Probable transcriptional regulator (PA0547), Pseudomonas aeruginosa

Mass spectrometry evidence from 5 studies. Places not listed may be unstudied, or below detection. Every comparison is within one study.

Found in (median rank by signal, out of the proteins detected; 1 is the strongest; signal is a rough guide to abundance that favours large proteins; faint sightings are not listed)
* cultured cells  rank 1800 of 3500 (4 studies, 1100 to 2500)
* cultured cells (Pseudomonas aeruginosa with Pseudomonas phage phiKZ)  rank 1800 of 3300 (1 study)

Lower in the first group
* hydrogen peroxide (2 h) vs untreated 2 h control, in Pseudomonas aeruginosa clinical isolate LESB58 grown in cation-adjusted Mueller-Hinton broth: 1.7-fold (n=4)
* oxaborole-resistant mutant 5 vs wild type, in Pseudomonas aeruginosa cultured in LB medium to early stationary phase: 2-fold (n=4)
* oxaborole-resistant mutant 7 vs wild type, in Pseudomonas aeruginosa cultured in LB medium to early stationary phase: 2.1-fold (n=4)
* oxaborole-resistant mutant 10 vs wild type, in Pseudomonas aeruginosa cultured in LB medium to early stationary phase: 1.8-fold (n=4)
* oxaborole-resistant mutant 11 vs wild type, in Pseudomonas aeruginosa cultured in LB medium to early stationary phase: 2.9-fold (n=4)